## Microglial proteome 30 days after cortical impact with stem-cell vesicle treatment versus sham in 20-month-old mice

Twenty-month-old male C57BL/6 mice received a controlled cortical impact brain injury, and 48 hours later were given 20 µg of small extracellular vesicles intranasally. The vesicles were isolated from medium conditioned by human adipose-derived mesenchymal stem cells. Thirty days after injury, microglia were sorted from the injured-side hemisphere and compared with microglia from mice that had only a sham scalp incision. This comparison shows what still differs from uninjured brain after vesicle treatment.

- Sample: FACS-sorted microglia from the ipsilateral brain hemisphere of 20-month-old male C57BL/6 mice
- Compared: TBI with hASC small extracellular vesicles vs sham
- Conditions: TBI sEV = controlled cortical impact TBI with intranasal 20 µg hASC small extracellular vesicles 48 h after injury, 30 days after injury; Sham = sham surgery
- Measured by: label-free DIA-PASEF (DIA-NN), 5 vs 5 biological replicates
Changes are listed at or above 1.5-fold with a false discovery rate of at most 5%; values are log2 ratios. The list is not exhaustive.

Of 6313 proteins compared, 3 were higher and none lower in “TBI sEV” than in “Sham”.

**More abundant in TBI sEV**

| gene | accession | protein | log2 ratio | consistent replicates |
| --- | --- | --- | --- | --- |
| Ftl1 | P29391 | Ferritin light chain 1 | +2.6 | 5/5 |
| Fth1 | P09528 | Ferritin heavy chain | +2.1 | 5/5 |
| Ifi211 | P0DOV1 | Interferon-activable protein 211 | +1.1 | 5/5 |

Ferritin light and heavy chains are markedly higher than in sham microglia, a sign of iron storage that persists after injury despite treatment. Interferon-activable protein 211 is also raised.